# PP_4975 (Long-chain acyl-CoA thioester hydrolase family protein), Pseudomonas putida

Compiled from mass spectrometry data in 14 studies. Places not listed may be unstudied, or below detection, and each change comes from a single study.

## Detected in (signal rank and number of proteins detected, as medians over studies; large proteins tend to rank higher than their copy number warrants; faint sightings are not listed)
* cultured cells: #560 of 2000 (14 studies, middle half 520 to 720)

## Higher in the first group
* Pseudomonas putida KT2440 wild-type strain cultures | acetate vs glucose as carbon source | 2.1x (n=3)
* Pseudomonas putida KT2440 wild-type strain cultures | glucose with acetate vs glucose alone | 2.2x (n=3)
* Pseudomonas putida KT2440 engineered strain 2595 | 24 h vs 8 h in deepwell plates | 1.5x (n=3)
* Pseudomonas putida KT2440 engineered strain 2595 | 48 h vs 8 h in deepwell plates | 1.8x (n=3)
* Pseudomonas putida KT2440 engineered strain 2595 | 24 h vs 8 h in tubes | 1.7x (n=3)
* Pseudomonas putida KT2440 engineered strain 2595 | 48 h vs 8 h in tubes | 1.8x (n=3)
* Pseudomonas putida KT2440 CRISPRi strains engineered for isoprenol production | CRISPRi PP_0368+PP_0437 vs control strain | 2.2x (n=3)
* Pseudomonas putida KT2440 CRISPRi strains engineered for isoprenol production | CRISPRi PP_0368+PP_0751+PP_0813 vs control strain | 2.2x (n=3)
* rhamnolipid-producing Pseudomonas putida JAG1 (KT2440 derivative) cells grown in M9 mineral medium | acetate vs glucose as sole carbon source | 3.4x (n=5)